== MAS2 (Mitochondrial-processing peptidase subunit alpha), Saccharomyces cerevisiae ==

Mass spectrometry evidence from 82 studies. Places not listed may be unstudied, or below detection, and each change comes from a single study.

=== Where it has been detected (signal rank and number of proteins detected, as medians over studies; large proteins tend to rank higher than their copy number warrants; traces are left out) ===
- cultured cells — #1100 of 3300 (70 studies, middle half 830 to 1400)
- colonies — #1200 of 2500 (1 study)
- meiotic cells — #1300 of 2600 (1 study)

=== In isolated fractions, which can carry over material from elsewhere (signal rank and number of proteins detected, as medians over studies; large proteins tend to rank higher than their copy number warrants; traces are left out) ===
- cultured cells, mitochondria — #210 of 2600 (7 studies, 92 to 400)
- cultured cells, vacuoles — #300 of 2100 (1 study)
- cultured cells, 3,000 g pellet — #460 of 3900 (1 study)
- cultured cells, 1,000 g pellet — #520 of 3900 (1 study)
- cultured cells, 6,000 g pellet — #1200 of 4000 (1 study)

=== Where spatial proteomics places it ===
- mitochondrion — yeast cells

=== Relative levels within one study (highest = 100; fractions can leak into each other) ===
- fractions of cultured cells: whole 100, carbonate-washed membranes 50, crude membranes 38, ER membranes, Rtn1 immunoisolation 25
- fractions of cultured cells: 3,000 g pellet 100, 1,000 g pellet 80, 6,000 g pellet 25

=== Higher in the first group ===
- Zeocin vs untreated, in wild-type cells — chromatin fraction of alpha-factor G1-arrested Saccharomyces cerevisiae cells — 1.4x (n=3)
- 42 °C for 60 min vs 25 °C, Hsf1-depleted Msn2/4-deleted cells — Saccharomyces cerevisiae cells — 5.1x (n=3)
- 42 °C for 30 min vs 25 °C, Hsf1-depleted Msn2/4-deleted cells — Saccharomyces cerevisiae anchor-away strain cells — 1.9x (n=3)
- desiccated and rehydrated soluble fraction vs total lysate — clarified lysate of Saccharomyces cerevisiae BY4742 cells from log-phase culture — 1.6x (n=3)
- ethanol vs glucose as carbon source, wild type — Saccharomyces cerevisiae cells — 1.7x (n=4)

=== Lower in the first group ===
- 46 °C for 30 min vs 25 °C — soluble fraction of Saccharomyces cerevisiae cultures — 2.3x (n=3)
- ups1Δ vs wild type — Saccharomyces cerevisiae cells grown in synthetic complete glucose medium — 1.6x (n=4)
- 10 h vs 0 h in sporulation medium — diploid SK1 budding yeast cells — 1.6x (n=3)

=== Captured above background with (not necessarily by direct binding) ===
- HA-PUB1 WT pull-down vs background control pull-down — anti-HA pull-downs from Saccharomyces cerevisiae cell lysates — 3.7x (n=5)
- DestniID-Odc1 proximity labeling vs empty-vector control — streptavidin pull-downs of desthiobiotin-labeled proteins from Saccharomyces cerevisiae cells — 2.4x (n=3)